Title: PE 16:0_14:0

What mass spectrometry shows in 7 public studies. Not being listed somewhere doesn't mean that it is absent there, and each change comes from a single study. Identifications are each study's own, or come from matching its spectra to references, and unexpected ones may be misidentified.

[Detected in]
bone marrow-derived macrophages (Mus musculus); 2 studies
U2OS cells (Homo sapiens); 1 study
MIA PaCa-2 cells (Homo sapiens); 1 study
liver (Mus musculus); 1 study
spleen (Myotis lucifugus); 1 study
spleen (Myotis lucifugus with Pseudogymnoascus destructans); 1 study
white adipose tissue (Myotis lucifugus); 1 study

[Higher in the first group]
bone marrow-derived macrophages from male C57BL/6J mice; acetylated LDL preload vs untreated: 4.4-fold (n=4)
bone marrow-derived macrophages from male C57BL/6J mice; TLR2 ligand (48 h) vs untreated: 2.2-fold (n=4)
bone marrow-derived macrophages from male C57BL/6J mice; TLR7 ligand (48 h) vs untreated: 3.1-fold (n=4)
bone marrow-derived macrophages from male C57BL/6J mice; TLR9 ligand (48 h) vs untreated: 3.5-fold (n=4)
bone marrow-derived macrophages differentiated in culture from C57BL/6J mice; TLR2 ligand (24 h) vs untreated: 2.2-fold (n=4)
bone marrow-derived macrophages differentiated in culture from C57BL/6J mice; TLR7 ligand (24 h) vs untreated: 3.3-fold (n=4)
bone marrow-derived macrophages differentiated in culture from C57BL/6J mice; TLR9 ligand (24 h) vs untreated: 2.8-fold (n=4)
bone marrow-derived macrophages differentiated in culture from C57BL/6J mice; TLR2 ligand (48 h) vs untreated: 4.9-fold (n=4); this study has 3 more such comparisons
bone marrow-derived macrophages from C57BL/6J mice; TLR2 ligand (48 h) vs untreated, wild type: 2.7-fold (n=4)
bone marrow-derived macrophages from C57BL/6J mice; TLR4 ligand (48 h) vs untreated, wild type: 1.7-fold (n=4)
bone marrow-derived macrophages from C57BL/6J mice; TLR2 ligand (48 h) vs untreated, TRIF knockout: 1.8-fold (n=4)
bone marrow-derived macrophages from C57BL/6J mice; TLR4 ligand (48 h) vs untreated, TRIF knockout: 1.5-fold (n=3)
bone marrow-derived macrophages from C57BL/6J mice; TLR4 ligand (48 h) vs untreated, in MyD88 knockout: 3.6-fold (n=4)
bone marrow-derived macrophages from C57BL/6J mice, wild-type; TLR4 ligand vs untreated: 3.2-fold (n=4)
bone marrow-derived macrophages from C57BL/6J mice, wild-type; TLR4 ligand plus interferon-gamma vs untreated: 1.7-fold (n=4)
bone marrow-derived macrophages from C57BL/6J mice, IFNAR knockout; interferon-gamma vs untreated, in IFNAR knockout cells: 1.9-fold (n=4)
bone marrow-derived macrophages from C57BL/6J mice, IFNAR knockout; TLR4 ligand vs untreated, in IFNAR knockout cells: 2.9-fold (n=4)
bone marrow-derived macrophages from mice; LPS plus IFNγ vs untreated: 7.6-fold (n=4)

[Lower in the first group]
bone marrow-derived macrophages from male C57BL/6J mice; TLR3 ligand (48 h) vs no ligand, both preloaded with acetylated LDL: 3.6-fold (n=4)
bone marrow-derived macrophages from male C57BL/6J mice; TLR4 ligand (48 h) vs no ligand, both preloaded with acetylated LDL: 2.9-fold (n=4)
bone marrow-derived macrophages from C57BL/6J mice, IFNAR knockout; TLR4 ligand plus interferon-gamma vs untreated, in IFNAR knockout cells: quantified only in untreated (n=4)
bone marrow-derived macrophages from mice; hippuric acid pre-treatment vs none, both stimulated with LPS plus IFNγ: 2.1-fold (n=4)
human U2OS osteosarcoma cells expressing Dmr-PERK; dimerizer (24 h) vs untreated: 2.3-fold (n=3)